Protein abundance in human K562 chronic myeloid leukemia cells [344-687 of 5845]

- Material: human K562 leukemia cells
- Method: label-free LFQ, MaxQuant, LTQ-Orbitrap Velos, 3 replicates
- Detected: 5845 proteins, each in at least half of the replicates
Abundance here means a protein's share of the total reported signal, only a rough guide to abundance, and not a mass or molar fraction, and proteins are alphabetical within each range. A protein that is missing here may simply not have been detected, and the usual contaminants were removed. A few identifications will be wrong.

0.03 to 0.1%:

| gene | protein name |
| --- | --- |
| ABCF1 | ATP-binding cassette sub-family F member 1 |
| ACACA | Acetyl-CoA carboxylase 1 |
| ACTN1 | Alpha-actinin-1 |
| ACTR2 | Actin-related protein 2 |
| ADSL | Adenylosuccinate lyase |
| AGO2 | Protein argonaute-2 |
| AGPS | Alkyldihydroxyacetonephosphate synthase, peroxisomal |
| AIFM1 | Apoptosis-inducing factor 1, mitochondrial |
| AIMP1 | Aminoacyl tRNA synthase complex-interacting multifunctional protein 1 |
| ALDH18A1 | Delta-1-pyrroline-5-carboxylate synthase |
| ALYREF | THO complex subunit 4 |
| ANP32A | Acidic leucine-rich nuclear phosphoprotein 32 family member A |
| ANXA2/ANXA2P2 | Annexin A2 |
| ANXA5 | Annexin A5 |
| AP2B1 | AP-2 complex subunit beta |
| APEX1 | DNA repair nuclease/redox regulator APEX1 |
| ARHGDIA | Rho GDP-dissociation inhibitor 1 |
| ARHGEF2 | Rho guanine nucleotide exchange factor 2 |
| ASH2L | Set1/Ash2 histone methyltransferase complex subunit ASH2 |
| ATAD3A | ATPase family AAA domain-containing protein 3A |
| ATP5F1C | ATP synthase F(1) complex subunit gamma, mitochondrial |
| ATP6V1B2 | V-type proton ATPase subunit B, brain isoform |
| BAG2 | BAG family molecular chaperone regulator 2 |
| BAZ1B | Tyrosine-protein kinase BAZ1B |
| BCCIP | BRCA2 and CDKN1A-interacting protein |
| BOP1 | Ribosome biogenesis protein BOP1 |
| BRIX1 | Ribosome biogenesis protein BRX1 homolog |
| BSG | Basigin |
| BUB3 | Mitotic checkpoint protein BUB3 |
| CAB39 | Calcium-binding protein 39 |
| CAD | Multifunctional protein CAD |
| CAND1 | Cullin-associated NEDD8-dissociated protein 1 |
| CAP1 | Adenylyl cyclase-associated protein 1 |
| CAPN1 | Calpain-1 catalytic subunit |
| CAPRIN1 | Caprin-1 |
| CAPZA1 | F-actin-capping protein subunit alpha-1 |
| CBX5 | Chromobox protein homolog 5 |
| CCT4 | T-complex protein 1 subunit delta |
| CDK1 | Cyclin-dependent kinase 1 |
| CEBPZ | CCAAT/enhancer-binding protein zeta |
| CHD4 | Chromodomain-helicase-DNA-binding protein 4 |
| CKAP5 | Cytoskeleton-associated protein 5 |
| CLUH | Clustered mitochondria protein homolog |
| CMBL | Carboxymethylenebutenolidase homolog |
| CNDP2 | Cytosolic non-specific dipeptidase |
| COPB2 | Coatomer subunit beta' |
| COPS4 | COP9 signalosome complex subunit 4 |
| CORO1C | Coronin-1C |
| COX6B1 | Cytochrome c oxidase subunit 6B1 |
| CPOX | Oxygen-dependent coproporphyrinogen-III oxidase, mitochondrial |
| CS | Citrate synthase, mitochondrial |
| CSDE1 | Cold shock domain-containing protein E1 |
| CSNK2A1/CSNK2A3 | Casein kinase II subunit alpha |
| CSNK2A2 | Casein kinase II subunit alpha' |
| CUL1 | Cullin-1 |
| CYC1 | Cytochrome c1, heme protein, mitochondrial |
| CYCS | Cytochrome c |
| DARS1 | Aspartate--tRNA ligase, cytoplasmic |
| DDX19A | ATP-dependent RNA helicase DDX19A |
| DDX39B | Spliceosome RNA helicase DDX39B |
| DDX6 | Probable ATP-dependent RNA helicase DDX6 |
| DEK | Protein DEK |
| DIAPH1 | Protein diaphanous homolog 1 |
| DIMT1 | Dimethyladenosine transferase |
| DIS3 | Exosome complex exonuclease RRP44 |
| DNAJC9 | DnaJ homolog subfamily C member 9 |
| DNMT1 | DNA (cytosine-5)-methyltransferase 1 |
| DYNC1I2 | Cytoplasmic dynein 1 intermediate chain 2 |
| EBNA1BP2 | Probable rRNA-processing protein EBP2 |
| EDC4 | Enhancer of mRNA-decapping protein 4 |
| EEF1B2 | Elongation factor 1-beta |
| EEF1D | Elongation factor 1-delta |
| EIF1 | Eukaryotic translation initiation factor 1 |
| EIF2B1 | Translation initiation factor eIF2B subunit alpha |
| EIF2B3 | Translation initiation factor eIF2B subunit gamma |
| EIF2S1 | Eukaryotic translation initiation factor 2 subunit 1 |
| EIF3D | Eukaryotic translation initiation factor 3 subunit D |
| EIF3H | Eukaryotic translation initiation factor 3 subunit H |
| EIF3K | Eukaryotic translation initiation factor 3 subunit K |
| EIF3L | Eukaryotic translation initiation factor 3 subunit L |
| EIF4A3 | Eukaryotic initiation factor 4A-III |
| EIF4H | Eukaryotic translation initiation factor 4H |
| EIF6 | Eukaryotic translation initiation factor 6 |
| ELF2 | ETS-related transcription factor Elf-2 |
| ELOB | Elongin-B |
| ELOC | Elongin-C |
| ELP2 | Elongator complex protein 2 |
| ELP3 | Elongator complex protein 3 |
| ERP29 | Endoplasmic reticulum resident protein 29 |
| ETFA | Electron transfer flavoprotein subunit alpha, mitochondrial |
| ETFB | Electron transfer flavoprotein subunit beta |
| EXOSC10 | Exosome complex component 10 |
| EZR | Ezrin |
| FARSB | Phenylalanine--tRNA ligase beta subunit |
| FERMT3 | Fermitin family homolog 3 |
| FKBP3 | Peptidyl-prolyl cis-trans isomerase FKBP3 |
| FKBP5 | Peptidyl-prolyl cis-trans isomerase FKBP5 |
| FTH1 | Ferritin heavy chain |
| FUBP1 | Far upstream element-binding protein 1 |
| FUBP3 | Far upstream element-binding protein 3 |
| FUS | RNA-binding protein FUS |
| G3BP1 | Ras GTPase-activating protein-binding protein 1 |
| G3BP2 | Ras GTPase-activating protein-binding protein 2 |
| GAPVD1 | GTPase-activating protein and VPS9 domain-containing protein 1 |
| GAR1 | H/ACA ribonucleoprotein complex subunit 1 |
| GEMIN5 | Gem-associated protein 5 |
| GFPT1 | Glutamine--fructose-6-phosphate aminotransferase [isomerizing] 1 |
| GLUD1 | Glutamate dehydrogenase 1, mitochondrial |
| GOT1 | Aspartate aminotransferase, cytoplasmic |
| GRHPR | Glyoxylate reductase/hydroxypyruvate reductase |
| GRPEL1 | GrpE protein homolog 1, mitochondrial |
| GSPT1 | Eukaryotic peptide chain release factor GTP-binding subunit ERF3A |
| GSR | Glutathione reductase, mitochondrial |
| GSTO1 | Glutathione S-transferase omega-1 |
| GTF2F2 | General transcription factor IIF subunit 2 |
| GTPBP4 | GTP-binding protein 4 |
| H2BC4/H2BC14 | Histone H2B type 1-C/E/F/G/I |
| H3C15/H3-4/H3-5 | Histone H3.2 |
| HADH | Hydroxyacyl-coenzyme A dehydrogenase, mitochondrial |
| HADHB | Trifunctional enzyme subunit beta, mitochondrial |
| HARS1 | Histidine--tRNA ligase, cytoplasmic |
| HINT1 | Adenosine 5'-monophosphoramidase HINT1 |
| HMBS | Porphobilinogen deaminase |
| HMGB2 | High mobility group protein B2 |
| HNRNPA0 | Heterogeneous nuclear ribonucleoprotein A0 |
| HNRNPAB | Heterogeneous nuclear ribonucleoprotein A/B |
| HNRNPD | Heterogeneous nuclear ribonucleoprotein D0 |
| HNRNPUL2 | Heterogeneous nuclear ribonucleoprotein U-like protein 2 |
| HSD17B4 | Peroxisomal multifunctional enzyme type 2 |
| HSPA14 | Heat shock 70 kDa protein 14 |
| IARS2 | Isoleucine--tRNA ligase, mitochondrial |
| IGF2R | Cation-independent mannose-6-phosphate receptor |
| IMMT | MICOS complex subunit MIC60 |
| IMPDH1 | Inosine-5'-monophosphate dehydrogenase 1 |
| IPO4 | Importin-4 |
| IPO7 | Importin-7 |
| IRF3 | Interferon regulatory factor 3 |
| ISYNA1 | Inositol-3-phosphate synthase 1 |
| JPT1 | Jupiter microtubule associated homolog 1 |
| KARS1 | Lysine--tRNA ligase |
| KEAP1 | Kelch-like ECH-associated protein 1 |
| KHSRP | Far upstream element-binding protein 2 |
| KIF5B | Kinesin-1 heavy chain |
| KPNA2 | Importin subunit alpha-1 |
| KRT18 | Keratin, type I cytoskeletal 18 |
| LETM1 | Mitochondrial proton/calcium exchanger protein |
| LMAN1 | Protein ERGIC-53 |
| LMAN2 | Vesicular integral-membrane protein VIP36 |
| LMNA | Prelamin-A/C |
| LYAR | Cell growth-regulating nucleolar protein |
| MACF1 | Microtubule-actin cross-linking factor 1, isoforms 1/2/3/4/5 |
| MACROH2A1 | Core histone macro-H2A.1 |
| MAGOH | Protein mago nashi homolog |
| MARS1 | Methionine--tRNA ligase, cytoplasmic |
| MCM5 | DNA replication licensing factor MCM5 |
| MCM7 | DNA replication licensing factor MCM7 |
| MDH1 | Malate dehydrogenase, cytoplasmic |
| METAP2 | Methionine aminopeptidase 2 |
| MPP1 | 55 kDa erythrocyte membrane protein |
| MRPS30 | Large ribosomal subunit protein mL65 |
| MSH6 | DNA mismatch repair protein Msh6 |
| MTA2 | Metastasis-associated protein MTA2 |
| MTPN | Myotrophin |
| NACA | Nascent polypeptide-associated complex subunit alpha |
| NANS | N-acetylneuraminate-9-phosphate synthase |
| NARS1 | Asparagine--tRNA ligase, cytoplasmic |
| NASP | Nuclear autoantigenic sperm protein |
| NCBP1 | Nuclear cap-binding protein subunit 1 |
| NDUFA5 | NADH dehydrogenase [ubiquinone] 1 alpha subcomplex subunit 5 |
| NDUFS1 | NADH-ubiquinone oxidoreductase 75 kDa subunit, mitochondrial |
| NIFK | MKI67 FHA domain-interacting nucleolar phosphoprotein |
| NOL11 | Nucleolar protein 11 |
| NOP16 | Nucleolar protein 16 |
| NRDC | Nardilysin |
| NUDC | Nuclear migration protein nudC |
| NUDCD1 | NudC domain-containing protein 1 |
| NUMA1 | Nuclear mitotic apparatus protein 1 |
| NUP133 | Nuclear pore complex protein Nup133 |
| NUP155 | Nuclear pore complex protein Nup155 |
| NUP62 | Nuclear pore glycoprotein p62 |
| NUP93 | Nuclear pore complex protein Nup93 |
| OAT | Ornithine aminotransferase, mitochondrial |
| OGDH | 2-oxoglutarate dehydrogenase complex component E1 |
| OPA1 | Dynamin-like GTPase OPA1, mitochondrial |
| PABPC4 | Polyadenylate-binding protein 4 |
| PCBP1 | Poly(rC)-binding protein 1 |
| PCNA | Proliferating cell nuclear antigen |
| PDCD11 | Protein RRP5 homolog |
| PDCD6IP | Programmed cell death 6-interacting protein |
| PDXK | Pyridoxal kinase |
| PGM2 | Phosphopentomutase |
| PICALM | Phosphatidylinositol-binding clathrin assembly protein |
| PLEC | Plectin |
| PLIN3 | Perilipin-3 |
| PMPCA | Mitochondrial-processing peptidase subunit alpha |
| PNP | Purine nucleoside phosphorylase |
| PNPT1 | Polyribonucleotide nucleotidyltransferase 1, mitochondrial |
| PPIB | Peptidyl-prolyl cis-trans isomerase B |
| PPID | Peptidyl-prolyl cis-trans isomerase D |
| PPIF | Peptidyl-prolyl cis-trans isomerase F, mitochondrial |
| PPM1G | Protein phosphatase 1G |
| PPP2R1B | Serine/threonine-protein phosphatase 2A 65 kDa regulatory subunit A beta isoform |
| PPP2R2A | Serine/threonine-protein phosphatase 2A 55 kDa regulatory subunit B alpha isoform |
| PRDX4 | Peroxiredoxin-4 |
| PREP | Prolyl endopeptidase |
| PRKCSH | Glucosidase 2 subunit beta |
| PRMT5 | Protein arginine N-methyltransferase 5 |
| PRPF40A | Pre-mRNA-processing factor 40 homolog A |
| PRPS1 | Ribose-phosphate pyrophosphokinase 1 |
| PRPSAP2 | Phosphoribosyl pyrophosphate synthase-associated protein 2 |
| PSAP | Prosaposin |
| PSAT1 | Phosphoserine aminotransferase |
| PSMA1 | Proteasome subunit alpha type-1 |
| PSMB3 | Proteasome subunit beta type-3 |
| PSMB4 | Proteasome subunit beta type-4 |
| PSMC2 | 26S proteasome regulatory subunit 7 |
| PSMC3 | 26S proteasome regulatory subunit 6A |
| PSMC5 | 26S proteasome regulatory subunit 8 |
| PSMD1 | 26S proteasome non-ATPase regulatory subunit 1 |
| PSMD12 | 26S proteasome non-ATPase regulatory subunit 12 |
| PSMD14 | 26S proteasome non-ATPase regulatory subunit 14 |
| PSMD6 | 26S proteasome non-ATPase regulatory subunit 6 |
| PSMD8 | 26S proteasome non-ATPase regulatory subunit 8 |
| PSMG1 | Proteasome assembly chaperone 1 |
| PTBP3 | Polypyrimidine tract-binding protein 3 |
| PUF60 | Poly(U)-binding-splicing factor PUF60 |
| PWP1 | Periodic tryptophan protein 1 homolog |
| PWP2 | Periodic tryptophan protein 2 homolog |
| QARS1 | Glutamine--tRNA ligase |
| RAB14 | Ras-related protein Rab-14 |
| RAB1A | Ras-related protein Rab-1A |
| RAD50 | DNA repair protein RAD50 |
| RANBP1 | Ran-specific GTPase-activating protein |
| RBBP7 | Histone-binding protein RBBP7 |
| RCC1 | Regulator of chromosome condensation |
| RPL10/RPL10L | Large ribosomal subunit protein uL16 |
| RPL11 | Large ribosomal subunit protein uL5 |
| RPL12 | Large ribosomal subunit protein uL11 |
| RPL14 | Large ribosomal subunit protein eL14 |
| RPL15 | Large ribosomal subunit protein eL15 |
| RPL17 | Large ribosomal subunit protein uL22 |
| RPL18 | Large ribosomal subunit protein eL18 |
| RPL18A | Large ribosomal subunit protein eL20 |
| RPL19 | Large ribosomal subunit protein eL19 |
| RPL23 | Large ribosomal subunit protein uL14 |
| RPL28 | Large ribosomal subunit protein eL28 |
| RPL31 | Large ribosomal subunit protein eL31 |
| RPL7A | Large ribosomal subunit protein eL8 |
| RPLP1 | Large ribosomal subunit protein P1 |
| RPS18 | Small ribosomal subunit protein uS13 |
| RPS20 | Small ribosomal subunit protein uS10 |
| RPS7 | Small ribosomal subunit protein eS7 |
| RRM1 | Ribonucleoside-diphosphate reductase large subunit |
| RRP12 | RRP12-like protein |
| RSL1D1 | Ribosomal L1 domain-containing protein 1 |
| SAMSN1 | SAM domain-containing protein SAMSN-1 |
| SAR1A | Small COPII coat GTPase SAR1A |
| SDAD1 | Protein SDA1 homolog |
| SDF2L1 | Stromal cell-derived factor 2-like protein 1 |
| SDHA | Succinate dehydrogenase [ubiquinone] flavoprotein subunit, mitochondrial |
| SEH1L | Nucleoporin SEH1 |
| SEPTIN11 | Septin-11 |
| SEPTIN2 | Septin-2 |
| SEPTIN5 | Septin-5 |
| SEPTIN6 | Septin-6 |
| SERPINB1 | Leukocyte elastase inhibitor |
| SERPINB9 | Serpin B9 |
| SF3A1 | Splicing factor 3A subunit 1 |
| SF3A2 | Splicing factor 3A subunit 2 |
| SF3A3 | Splicing factor 3A subunit 3 |
| SF3B2 | Splicing factor 3B subunit 2 |
| SF3B3 | Splicing factor 3B subunit 3 |
| SHMT2 | Serine hydroxymethyltransferase, mitochondrial |
| SLC1A5 | Neutral amino acid transporter B(0) |
| SLC25A13 | Electrogenic aspartate/glutamate antiporter SLC25A13, mitochondrial |
| SLC25A5 | ADP/ATP translocase 2 |
| SLIRP | SRA stem-loop-interacting RNA-binding protein, mitochondrial |
| SMARCA5 | SWI/SNF-related matrix-associated actin-dependent regulator of chromatin subfamily A member 5 |
| SMC1A | Structural maintenance of chromosomes protein 1A |
| SMC3 | Structural maintenance of chromosomes protein 3 |
| SMS | Spermine synthase |
| SNRPC | U1 small nuclear ribonucleoprotein C |
| SNRPD2 | Small nuclear ribonucleoprotein Sm D2 |
| SORD | Sorbitol dehydrogenase |
| SPTBN1 | Spectrin beta chain, non-erythrocytic 1 |
| SRM | Spermidine synthase |
| SRP14 | Signal recognition particle 14 kDa protein |
| SRP9 | Signal recognition particle 9 kDa protein |
| SRRT | Serrate RNA effector molecule homolog |
| SRSF11 | Serine/arginine-rich splicing factor 11 |
| SSRP1 | FACT complex subunit SSRP1 |
| STMN1 | Stathmin |
| STOML2 | Stomatin-like protein 2, mitochondrial |
| STT3A | Dolichyl-diphosphooligosaccharide--protein glycosyltransferase subunit STT3A |
| STT3B | Dolichyl-diphosphooligosaccharide--protein glycosyltransferase subunit STT3B |
| TARDBP | TAR DNA-binding protein 43 |
| TBCA | Tubulin-specific chaperone A |
| TBCE | Tubulin-specific chaperone E |
| TBRG4 | FAST kinase domain-containing protein 4 |
| TCERG1 | Transcription elongation regulator 1 |
| TFAM | Transcription factor A, mitochondrial |
| THOC2 | THO complex subunit 2 |
| THOC3 | THO complex subunit 3 |
| THOC6 | THO complex subunit 6 |
| THRAP3 | Thyroid hormone receptor-associated protein 3 |
| TIMM44 | Mitochondrial import inner membrane translocase subunit TIM44 |
| TIMM8B | Mitochondrial import inner membrane translocase subunit Tim8 B |
| TMPO | Lamina-associated polypeptide 2, isoform alpha |
| TNPO1 | Transportin-1 |
| TNPO3 | Transportin-3 |
| TOMM40 | Mitochondrial import receptor subunit TOM40 homolog |
| TOMM70 | Mitochondrial import receptor subunit TOM70 |
| TOP1 | DNA topoisomerase 1 |
| TPP2 | Tripeptidyl-peptidase 2 |
| TRA2B | Transformer-2 protein homolog beta |
| TSN | Translin |
| TSR1 | Pre-rRNA-processing protein TSR1 homolog |
| TXNDC5 | Thioredoxin domain-containing protein 5 |
| TXNL1 | Thioredoxin-like protein 1 |
| U2AF2 | Splicing factor U2AF 65 kDa subunit |
| UAP1 | UDP-N-acetylhexosamine pyrophosphorylase |
| UBA6 | Ubiquitin-like modifier-activating enzyme 6 |
| UBE2N/UBE2NL | Ubiquitin-conjugating enzyme E2 N |
| UBR4 | E3 ubiquitin-protein ligase UBR4 |
| UBTF | Nucleolar transcription factor 1 |
| UGGT1 | UDP-glucose:glycoprotein glucosyltransferase 1 |
| UNC13D | Protein unc-13 homolog D |
| UQCRC1 | Cytochrome b-c1 complex subunit 1, mitochondrial |
| UROD | Uroporphyrinogen decarboxylase |
| USP48 | Ubiquitin carboxyl-terminal hydrolase 48 |
| USP7 | Ubiquitin carboxyl-terminal hydrolase 7 |
| UTP18 | U3 small nucleolar RNA-associated protein 18 homolog |
| UTP20 | Small subunit processome component 20 homolog |
| VAPA | Vesicle-associated membrane protein-associated protein A |
| VBP1 | Prefoldin subunit 3 |
| VCL | Vinculin |
| VDAC3 | Non-selective voltage-gated ion channel VDAC3 |
| WDR12 | Ribosome biogenesis protein WDR12 |
| WDR3 | WD repeat-containing protein 3 |
| WDR36 | WD repeat-containing protein 36 |
| WDR75 | WD repeat-containing protein 75 |
| XRCC5 | X-ray repair cross-complementing protein 5 |
| YWHAQ | 14-3-3 protein theta |
| ZC3HAV1 | Zinc finger CCCH-type antiviral protein 1 |